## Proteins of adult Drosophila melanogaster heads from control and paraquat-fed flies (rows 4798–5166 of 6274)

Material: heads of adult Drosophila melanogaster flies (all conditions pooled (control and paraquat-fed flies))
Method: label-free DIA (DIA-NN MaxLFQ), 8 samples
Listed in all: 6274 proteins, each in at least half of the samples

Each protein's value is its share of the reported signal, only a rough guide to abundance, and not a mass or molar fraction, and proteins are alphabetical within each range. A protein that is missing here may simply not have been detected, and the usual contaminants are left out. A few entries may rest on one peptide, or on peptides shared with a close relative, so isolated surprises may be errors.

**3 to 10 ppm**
gene	protein id	description
A16	Q9VK43	LD10135p
AANATL2	Q9VMG0	Arylalkylamine N-acetyltransferase-like 2
abitram	Q9VFR1	Protein Abitram
Ac13E	M9PEP2	Adenylyl cyclase 13E, isoform C
ACAT	Q8MYW9	O-acyltransferase
Ack	Q9VZI2	Activated Cdc42 kinase Ack
Acox57D-d	Q9W2G8	Acyl-coenzyme A oxidase
Agpat2	Q7KTI0	1-acyl-sn-glycerol-3-phosphate acyltransferase
Alg14	Q9VXU7	ALG14, UDP-N-acetylglucosaminyltransferase subunit
alpha-Est9	Q9VIB1	Carboxylic ester hydrolase
Ankrd49	Q9V3Y0	Ankyrin repeat domain-containing protein 49
anne	A8DZ26	Cation-transporting ATPase
anon-EST:fe2A9	Q59DP4	Uncharacterized protein, isoform A
anon-WO0153538.32	Q0E938	Uncharacterized protein, isoform A
anox	Q9VRG6	Acyl-CoA-binding domain-containing protein 6
Ant2	O62526	ADP/ATP translocase
Aps	Q7JVG2	Aps, isoform A
Arfrp1	Q9W389	ADP-ribosylation factor related protein 1
Argp	Q8ING6	Acid phosphatase
asf1	Q9V464	Histone chaperone asf1
Atg17	Q7KTS2	Autophagy-related 17, isoform B
Bap170	A1Z6M0	Brahma associated protein 170kD
BcDNA:GH19585	Q7JWR4	GH19585p
BcDNA:LD29166	Q9VNX9	Matrix-remodeling-associated protein 7 helical domain-containing protein
BcDNA:RH37844	Q9VDB8	RH37844p
beat-Vc	Q9VG28	Beaten path Vc
BEST:LD19244	Q9VID9	Uncharacterized protein, isoform B
bmm	E1JI03	Brummer, isoform B
Boh2	Q9VKI2	Buddy of Hmr 2, isoform A
BomBc2	A1ZB61	Bomanin bicipital 2, isoform A
bond	Q9VCY7	Elongation of very long chain fatty acids protein
BORCS6	Q9W0Q3	BLOC-1 related complex subunit 6, isoform A
BRWD3	Q9VC96	BRWD3
Cals	Q9V498	Calsyntenin-1
CARPB	Q9W316	Carbonic anhydrase-related protein B, isoform A
CarT	Q9VIK2	Carcinine transporter
Cchl	Q9VD55	Holocytochrome c-type synthase
CDK2AP1	M9PEA2	CDK2-associated protein 1, isoform B
Cdk9	O17432	Cyclin-dependent kinase 9
Cep164	Q9VXK9	Centrosomal protein 164, isoform A
Cf2	P20385	Chorion transcription factor Cf2
CG10982	Q8IQI5	Uncharacterized protein, isoform B
CG12852	A8JPX0	Uncharacterized protein, isoform F
CG13372	Q9I7Z8	LD21943p
CG14286	Q9VE11	UPF0488 protein CG14286
CG15207	A8JUR1	Uncharacterized protein, isoform A
CG17465	Q9VIK7	LD18032p
CG1846	Q9VY47	Phosphatidylinositol-3,4-bisphosphate 4-phosphatase
CG18473	Q9VHF2	Phosphotriesterase-related protein
CG18490	X2JGK1	Uncharacterized protein, isoform K
CG18546	Q86B99	Uncharacterized protein, isoform B
CG3149	Q9Y123	Man(5)GlcNAc(2)-PP-dolichol translocation protein RFT1
CG32281	Q8IRE4	tRNA (guanine(37)-N(1))-methyltransferase
CG34141-RA	D0Z740	FI12857p
CG34242-RA	A1A6X2	IP16893p
CG3634	Q9VPB1	Protein ST7 homolog
CG40500	Q0KHN6	Uncharacterized protein, isoform C
CG4098-PA	Q9VV83	Nudix hydrolase domain-containing protein
CG6482	Q9VGY2	Peptide deformylase
CG6537	Q8IP73	DET1- and DDB1-associated protein 1
CG6994	Q8SY39	ATP-dependent RNA helicase
CG7096	Q8MSJ6	GH08336p
CG7198	Q9VJ94	Dipeptidase
CG7701	A8DY97	Uncharacterized protein, isoform C
CG8303	A1ZAI3	Putative fatty acyl-CoA reductase CG8303
CG8611	Q86B47	Probable ATP-dependent RNA helicase CG8611
CG9332	Q8INU6	Glyoxylate reductase/hydroxypyruvate reductase
CG9801	Q0KIA2	PP2C-like domain-containing protein CG9801
CG9890	Q9W1V7	Zinc finger protein 277
Chd1	Q7KU24	Chromodomain-helicase-DNA-binding protein 1
Cmtr1	Q9W4N2	Cap-specific mRNA (nucleoside-2'-O-)-methyltransferase 1
Cow	Q9VCR3	Proteoglycan Cow
Cox11	Q9VMQ6	Cytochrome c oxidase assembly protein COX11, mitochondrial
Cpr92F	Q9VDJ8	Cuticular protein 92F
crn	P17886	Protein crooked neck
Csas	Q8IQV0	CMP-sialic acid synthase
CstF64	Q9VE52	Cleavage stimulation factor 64 kD subunit
CT21241	Q9VWZ7	FI21454p1
CT23219	Q9VTG8	Ig-like domain-containing protein
CT41336	E1JJ89	Uncharacterized protein, isoform B
CT42388	Q9VQI2	LD08641p
Culd	Q8IQA9	CUB and LDLa domain, isoform A
Cyp308a1	Q9VWR2	Probable cytochrome P450 308a1
cyp33	Q9V3G3	Peptidyl-prolyl cis-trans isomerase E
Cyp4d8	Q9VS79	Cytochrome P450 4d8
Cyp4e1	Q9V4T5	Probable cytochrome P450 4e1
Cyp4e3	Q9VL92	Cytochrome P450 4e3
Cyp6a14	Q9V4U7	Probable cytochrome P450 6a14
Cyp9c1	Q9W130	Cytochrome P450 9c1
Dhfr	P17719	Dihydrofolate reductase
Diap1	Q24306	Death-associated inhibitor of apoptosis 1
DIP-beta	B7Z153	Dpr-interacting protein beta, isoform C
DIP-theta	Q9VMN6	Dpr-interacting protein theta
Dlg5	Q9VKG8	Discs large 5, isoform A
DMAP1	Q7K3D8	DNA methyltransferase 1-associated protein 1
Dmel\CG10465	Q7JZ62	RE57120p
Dmel\CG10514	Q9VBT6	LP23833p
Dmel\CG10581	Q9VP84	IP06402p
Dmel\CG10660	Q9VTY0	RE46702p
Dmel\CG10702	Q9VJ04	Receptor protein-tyrosine kinase
Dmel\CG11110	Q4QQ12	Mitochondrial inner membrane protease subunit 2
Dmel\CG11970	Q9Y0Z1	BcDNA.LD23876
Dmel\CG12071	Q9VA29	Uncharacterized protein, isoform D
Dmel\CG12134	Q7JZ37	WD repeat-containing protein 89
Dmel\CG12159	A1Z765	Uncharacterized protein, isoform A
Dmel\CG12608	Q9VXW3	LD30439p
Dmel\CG12848	Q9W114	IP05433p
Dmel\CG12945	Q9VH65	FI11941p
Dmel\CG13124	Q9VL73	LP20791p
Dmel\CG13295	Q9VRT6	RE27477p
Dmel\CG13323	Q4V4H7	IP04046p
Dmel\CG13667	Q9VSJ5	NADPH-dependent diflavin oxidoreductase 1
Dmel\CG13676	Q9VSE3	Uncharacterized protein, isoform A
Dmel\CG13698	Q9VVN1	GH19567p
Dmel\CG14015	Q9VMQ2	RE57134p
Dmel\CG14130	Q9VTP1	IP06473p
Dmel\CG14657	Q9VN63	LD28447p
Dmel\CG14883	Q9VEU9	FI21838p1
Dmel\CG15431	Q9VQZ3	Uncharacterized protein, isoform A
Dmel\CG15445	Q9VRF3	LD38858p
Dmel\CG15615	A1ZAJ7	IP17715p
Dmel\CG17168	Q9W5Q1	RE68879p
Dmel\CG17187	Q9VGR0	DnaJ homolog subfamily C member 17
Dmel\CG17211	Q9VKA7	VWFC domain-containing protein
Dmel\CG17249	Q9W0B6	LD14179p
Dmel\CG1750	Q9V9Z0	Methionyl-tRNA formyltransferase
Dmel\CG17508	A1Z6G4	RE41154p1
Dmel\CG18324	A1Z9M0	Uncharacterized protein, isoform B
Dmel\CG1888	Q7JWH6	RE61424p
Dmel\CG1890	Q9V9U7	Tubulin-specific chaperone A
Dmel\CG2225	Q9V9R1	GH15653p
Dmel\CG2247	Q9VYW5	LD23158p
Dmel\CG2663	Q8I099	Uncharacterized protein, isoform A
Dmel\CG2701	O76912	EG:95B7.9 protein
Dmel\CG2938	Q9W4P0	LD22456p
Dmel\CG3071	Q9W4Z9	U3 small nucleolar RNA-associated protein 15 homolog
Dmel\CG32109	Q9VU04	RE60105p
Dmel\CG32448	Q8IPS9	Small integral membrane protein 8
Dmel\CG3308	Q9VDC1	Deoxyribonuclease TATDN1
Dmel\CG3342	Q9W3Z4	GH18625p
Dmel\CG3511	Q960Q8	peptidylprolyl isomerase
Dmel\CG3704	Q9V3R3	GPN-loop GTPase
Dmel\CG42245	B7Z0I5	GEO02494p1
Dmel\CG42329	Q9VPZ4	NRF domain-containing protein
Dmel\CG42380	B7YZN4	GH02741p3
Dmel\CG42711	M9MRH9	Uncharacterized protein
Dmel\CG4306	Q9VVP9	Gamma-glutamylcyclotransferase
Dmel\CG4338	Q9VFA0	18S rRNA aminocarboxypropyltransferase
Dmel\CG43736	M9PGK3	Uncharacterized protein, isoform I
Dmel\CG4610	Q9W245	Protein MTO1 homolog, mitochondrial
Dmel\CG4887	Q9VPY4	FI21118p1
Dmel\CG5026	Q8SZY7	LD06050p
Dmel\CG5282	Q9VPG0	Dipeptidase
Dmel\CG5335	A1ZBB1	Galectin
Dmel\CG5439	Q9VK31	LD35592p
Dmel\CG5541	Q9VXZ2	RE23381p
Dmel\CG5555	A0A0B4KHR2	BRCA1-associated protein
Dmel\CG5646	Q9VB24	SD08189p
Dmel\CG5742	A0A0B4KFB5	Uncharacterized protein, isoform C
Dmel\CG5793	Q9VDE2	oxaloacetate tautomerase
Dmel\CG5886	Q9VBL3	GH01188p
Dmel\CG5895	Q9VUX4	RE10370p
Dmel\CG5986	Q9VCE2	Replication stress response regulator SDE2
Dmel\CG6040	Q9VE02	Serine-rich adhesin for platelets
Dmel\CG6125	Q9VF65	Uncharacterized protein, isoform A
Dmel\CG6191	A0A0B4KF19	Uncharacterized protein, isoform C
Dmel\CG6310	Q8T4C9	AT03632p
Dmel\CG6733	Q9VCQ9	N-acyl-aliphatic-L-amino acid amidohydrolase
Dmel\CG7016	Q9VC23	RE22192p
Dmel\CG7049	Q9W0U6	FGE-sulfatase domain-containing protein
Dmel\CG7222	Q7K2B1	LD11371p
Dmel\CG7275	Q9VUN7	DDB1- and CUL4-associated factor 13
Dmel\CG7536	Q9VWZ2	LD30826p
Dmel\CG7685	Q9VE71	RE55916p
Dmel\CG7706	E2QCZ5	FHA domain-containing protein
Dmel\CG7889	Q9VWJ9	FI07229p
Dmel\CG7974	Q9W0A9	GM02612p
Dmel\CG8034	Q9VWJ1	Uncharacterized protein, isoform A
Dmel\CG8064	Q9VE98	GH01043p
Dmel\CG8237	Q7JXC6	LD27256p
Dmel\CG8516	Q9VH63	Uncharacterized protein
Dmel\CG8671	Q9VID5	Uncharacterized protein, isoform A
Dmel\CG8837	Q9VQN9	IP12678p
Dmel\CG9356	Q9VHE3	GH05665p
Dmel\CG9444	Q9VH93	Uncharacterized protein, isoform A
Dmel\CG9452	Q9VW01	IP12781p
Dmel\CG9578	Q9W5W6	TIP41-like protein
Dmel\CG9631	Q9Y122	BcDNA.GH08420
Dmel\CG9747	Q9VA94	GH07782p
Dmel\CG9915	A8JV07	Uncharacterized protein, isoform B
dnd	Q9VD64	ADP-ribosylation factor-like protein 3
dom	Q9NDJ2	Helicase domino
DopEcR	Q9VZD1	Dopamine/Ecdysteroid receptor, isoform A
dpr1	A1ZBY3	Defective proboscis extension response 1, isoform A
dpr12	A1Z6H9	Defective proboscis extension response 12, isoform C
Drice	O01382	Caspase drICE
Edc3	Q9VVI2	Enhancer of mRNA-decapping protein 3
Edem1	M9PG98	alpha-1,2-Mannosidase
EG:100G10.1	O76861	EG:100G10.1 protein
EG:39E1.2	O46079	EG:39E1.2 protein
Ekar	Q0KIF2	Eye-enriched kainate receptor, isoform B
EMSY	Q9VQ58	BRCA2-interacting transcriptional repressor EMSY
enok	Q9W1A9	Histone acetyltransferase
Ent3	Q9VU20	Equilibrative nucleoside transporter 3, isoform A
Etl1	Q9VL72	SWI/SNF-related matrix-associated actin-dependent regulator of chromatin subfamily A containing DEAD/H box 1 homolog
FBXL8	Q9VAZ0	FI05230p
Flad1	Q9VYI5	FAD synthase
Gbs-70E	Q9VUF3	Protein phosphatase 1 regulatory subunit
Gns	Q5BIL9	SD21168p
Golgin104	Q9VV40	Golgin 104
Gpkow	Q9VES0	FI23980p1
Grip84	Q9XYP7	Gamma-tubulin complex component 2 homolog
Heatr1	Q9VM75	HEAT repeat-containing protein 1 homolog
Helz	Q9VUH9	Helicase with zinc finger, isoform B
HERC2	Q9VR91	Probable E3 ubiquitin-protein ligase HERC2
Herp	Q9VLW9	Homocysteine-induced endoplasmic reticulum protein, isoform A
hop	Q24592	Tyrosine-protein kinase hopscotch
Hsc70-2	P11146	Heat shock 70 kDa protein cognate 2
Hsf	P22813	Heat shock factor protein
i207	Q9W550	FI20216p1
ifc	Q94515	Sphingolipid delta(4)-desaturase DES1
IKKbeta	Q9VEZ5	Inhibitor of nuclear factor kappa-B kinase subunit beta
IKKepsilon	Q9V3Y8	FI05319p
Impbeta11	Q7K0Q2	Importin beta11
IntS1	Q9W1C5	Integrator complex subunit 1
IntS2	Q9VX31	Integrator complex subunit 2
IntS6	Q9W485	Integrator complex subunit 6
IntS8	A1ZAK1	Integrator complex subunit 8
Ip259	O76994	Ribosome biogenesis protein NSA2 homolog
JIL-1	Q9V3I5	Chromosomal serine/threonine-protein kinase JIL-1
Kap3	Q9VZ07	Kinesin associated protein 3, isoform G
Kdm2	Q9VHH9	JmjC domain-containing histone demethylation protein 1
Keap1	Q7KSF5	FI11917p
kek4	Q9VK22	KEKKON4
kirre	Q9W4T9	Kin of irre, isoform A
Klp64D	Q9VRK9	Kinesin-like protein
lace	Q9V3F2	serine C-palmitoyltransferase
loco	Q9VCX1	Regulator of G-protein signaling loco
LpR1	A8JRD0	Lipophorin receptor 1, isoform K
LRR	A0A0B4KEE7	Leucine-rich repeat, isoform F
lt	Q7PL76	Vacuolar protein sorting-associated protein 41 homolog
LTV1	Q7KN79	Protein LTV1 homolog
LUBEL	Q8IPJ3	E3 ubiquitin-protein ligase lubel
mahj	Q9W2F2	Protein mahjong
mal	Q9VRA2	Molybdenum cofactor sulfurase
Mal-B1	Q9VKE6	Maltase B1
March5	Q9VN18	E3 ubiquitin-protein ligase MARCHF5
Mau2	Q9VFC0	MAU2 chromatid cohesion factor homolog
MBD-like	A0A0B4KGZ0	Methyl-CpG binding domain protein-like, isoform C
Mec2	Q9VWL0	Mec2
MED24	Q9VSF2	Mediator of RNA polymerase II transcription subunit 24
MED30	Q9W0P3	Mediator of RNA polymerase II transcription subunit 30
mei-P26	A0A4D6K5H4	Meiotic P26, isoform F
Mesh1	Q9VAM9	Guanosine-3',5'-bis(diphosphate) 3'-pyrophosphohydrolase MESH1
MESR6	M9PI97	Misexpression suppressor of ras 6, isoform B
Mettl14	Q9VLP7	N(6)-adenosine-methyltransferase non-catalytic subunit METTL14
mew	Q24247	Integrin alpha-PS1
mib1	Q9VUX2	E3 ubiquitin-protein ligase mind-bomb
mIF3	A0A384ZD34	Mitochondrial translation initiation factor 3, isoform C
mio	Q9VQ89	GATOR2 complex protein Mio
mmy	Q9Y0Z0	UDP-N-acetylglucosamine diphosphorylase
mre11	Q9XYZ4	Double-strand break repair protein
mri	Q0E8K5	AT10158p
msl-1	P50535	Protein male-specific lethal-1
mTerf5	Q9VEB4	Transcription termination factor 5, mitochondrial
mtTFB2	Q9VH38	Dimethyladenosine transferase 2, mitochondrial
Myb	P04197	Myb protein
Myo61F	Q23979	Unconventional myosin IC
NC2alpha	Q9W2E3	Negative cofactor 2alpha
Nep4	Q8T062	Neprilysin-4
Nepl4	Q9VME6	Neprilysin-like 4
NiPp1	Q9V7W9	Nuclear inhibitor of protein phosphatase 1
Nle	Q9VPR4	Protein Notchless
Nop17l	Q0E9G3	Protein kintoun
Not10	Q9V3G6	CCR4-NOT transcription complex subunit 10
Ns3	Q9W590	Large subunit GTPase 1 homolog
nSMase	Q9VZS6	Putative neutral sphingomyelinase
nudE	Q9VT70	Nuclear distribution protein nudE homolog
Oatp74D	Q9VVH9	Solute carrier organic anion transporter family member 74D
obst-E	Q9VMM6	Protein obstructor-E
oxt	Q7KVA1	Xylosyltransferase oxt
park	Q7KTX7	E3 ubiquitin-protein ligase parkin
Pc	P26017	Polycomb group protein Pc
PCNA	P17917	Proliferating cell nuclear antigen
PEK	Q9NIV1	Eukaryotic translation initiation factor 2-alpha kinase
peo	Q7K4V4	Protein pendolino
Pex12	Q9VPT5	Peroxisome assembly protein 12
ph-d	Q9W523	Polyhomeotic distal, isoform A
PH4alphaEFB	Q9VA69	Procollagen-proline 4-dioxygenase
PICK1	X2JDZ1	PRKCA-binding protein
PIG-M	Q9W2E4	GPI mannosyltransferase 1
PIG-O	A1ZB84	GPI ethanolamine phosphate transferase 3
pit	Q9VD51	Probable ATP-dependent RNA helicase pitchoune
Pitslre	Q9VPC0	Serine/threonine-protein kinase PITSLRE
Plekhm1	Q9W293	Pleckstrin homology and RUN domain containing M1
Plp	Q400N2	Pericentrin-like protein, isoform F
PolI	Q9VHV1	DNA polymerase iota
Polr1G	Q9V493	GM15303p
Polr3B	P25167	DNA-directed RNA polymerase III subunit RPC2
Ppt2	Q9VKH6	Lysosomal thioesterase PPT2 homolog
PQBP1	Q9VBY6	LD40504p
Proc-R	Q9W4H3	Proctolin receptor, isoform A
pros	P29617	Homeobox protein prospero
prt	Q9VCJ5	Portabella
Prx4	Q9V3Q4	thioredoxin-dependent peroxiredoxin
R5_2R:11947059..11948303	Q7K4L9	LD33689p
Rab27	O76901	EG:80H7.4 protein
Rbbp5	Q9VPH8	Retinoblastoma-binding protein 5 homolog
ReepA	A0A0B4JCU3	Receptor expression enhancing protein A, isoform I
Reph	Q8MRQ2	GH05923p
Rgk1	A1ZBJ6	Rad, Gem/Kir family member 1, isoform B
Rnmt	Q9VJQ4	mRNA cap guanine-N(7) methyltransferase
S2P	Q7JZ56	Endopeptidase S2P
sbb	A0A0B4KEU2	Scribbler, isoform J
Sce	Q9VB08	E3 ubiquitin-protein ligase RING1
SDS3	Q9VWG2	FI07430p
Sema1b	Q7KK54	MIP07328p
Setd3	Q9W3U1	Actin-histidine N-methyltransferase
Shab	P17970	Potassium voltage-gated channel protein Shab
Shawl	A8DYR5	Shaw-like, isoform C
sick	Q9VIQ9	Protein sickie
side-III	Q0KIB0	Sidestep III, isoform O
side-IV	Q9VFU7	Sidestep IV, isoform C
Sin1	Q9V719	Stress-activated map kinase-interacting protein 1
SK	Q7KVW5	Small conductance calcium-activated potassium channel protein
Smn	Q9VV74	Survival motor neuron protein
sns	Q0E9F2	Sticks and stones, isoform B
sol	P27398	Calpain-D
Spf45	Q7PL83	Splicing factor 45
Spred	A0A0B4KG11	Sprouty-related protein with EVH-1 domain, isoform C
Sry-delta	P07664	Serendipity locus protein delta
Ssdp	A0A0B4KGW6	Sequence-specific single-stranded DNA-binding protein, isoform D
Ssl1	Q9VNP8	General transcription factor IIH subunit
St3	A0A0B4KF40	Sulfotransferase 3, isoform C
stai	M9NEA1	Stathmin, isoform D
Su(z)2	P25172	Protein suppressor 2 of zeste
subdued	A0A0B4JCY1	Anoctamin
Surf6	Q9VDS6	Surfeit locus protein 6 homolog
Taf1	P51123	Transcription initiation factor TFIID subunit 1
Taf11	P49906	Transcription initiation factor TFIID subunit 11
Taf2	Q24325	Transcription initiation factor TFIID subunit 2
Tango10	Q7K187	HL07962p
Tcs4	Q9VWD6	Probable tRNA N6-adenosine threonylcarbamoyltransferase, mitochondrial
Tdp1	Q9VQM4	Tyrosyl-DNA phosphodiesterase 1
TfIIA-S	P52656	Transcription initiation factor IIA subunit 2
thoc6	Q9VTV1	THO complex subunit 6
TkR99D	P30975	Tachykinin-like peptides receptor 99D
Tmtc4	Q9VF81	Protein O-mannosyl-transferase Tmtc4
tn	B7YZK8	Thin, isoform C
Trm1	Q9VK89	tRNA (guanine(26)-N(2))-dimethyltransferase
Trm7-32	Q9VEP1	tRNA (cytidine(32)-2'-O)-methyltransferase
Trpm	A8DYE2	Transient receptor potential cation channel trpm
trr	Q8IRW8	Histone-lysine N-methyltransferase trr
Trs33	Q9VF82	Trafficking protein particle complex subunit 6B
Tsf3	A1ZAC0	Transferrin
tsl	P40689	Torso-like protein
ttk	P42282	Protein tramtrack, alpha isoform
Ube3a	Q9VTH1	HECT-type E3 ubiquitin transferase
Ugt36F1	Q9VJ47	UDP-glucuronosyltransferase
Usp32	M9PD06	Ubiquitin carboxyl-terminal hydrolase 32
Vago	Q9VZ35	Protein Vago
vls	Q9VIP8	Protein valois
Vps11	Q8SX81	Vacuolar protein sorting-associated protein 11 homolog
Vps16B	Q9VAG4	Vacuolar protein sorting-associated protein 16B
wapl	Q9W517	Protein wings apart-like
wash	Q7JW27	WASH complex subunit 1
wb	Q8IP51	Wing blister, isoform B
Wdr81	Q9VKD0	GH12955p
xit	Q9W3V8	Probable dolichyl pyrophosphate Glc1Man9GlcNAc2 alpha-1,3-glucosyltransferase